**Rattus norvegicus Ccnd1 (G1/S-specific cyclin-D1)**

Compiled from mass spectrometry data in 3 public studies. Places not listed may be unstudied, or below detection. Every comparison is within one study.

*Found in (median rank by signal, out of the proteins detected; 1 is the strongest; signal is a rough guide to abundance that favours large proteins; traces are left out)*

- PC12 cells — no. 2700 of 3900 (1 study)
- cultured neuronal cells — no. 3700 of 6300 (1 study)

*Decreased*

- iE-DAP (24 h) vs untreated — rat alveolar macrophage NR8383 cells — 1.8-fold (n=4)
- iE-DAP with CDX vs iE-DAP alone — rat alveolar macrophage NR8383 cells — quantified only in iE-DAP (n=4)